## Smco2 (Single-pass membrane and coiled-coil domain-containing protein 2), Mus musculus

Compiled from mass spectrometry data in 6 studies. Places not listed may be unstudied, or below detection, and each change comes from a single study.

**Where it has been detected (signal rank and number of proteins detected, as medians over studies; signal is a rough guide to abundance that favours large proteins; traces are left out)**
* round spermatids  no. 1600 of 6100 (2 studies, 1300 to 1900)
* testis  no. 3600 of 5200 (3 studies, 2200 to 4800)

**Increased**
* early diplotene vs late pachytene spermatocytes [sorted male germ cells from mouse testis]: 1.8× (n=3)

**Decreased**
* NHWD870 (4 mg/kg, 3 weeks) vs untreated [testis of six-week-old male C57 mice]: 1.6× (n=3)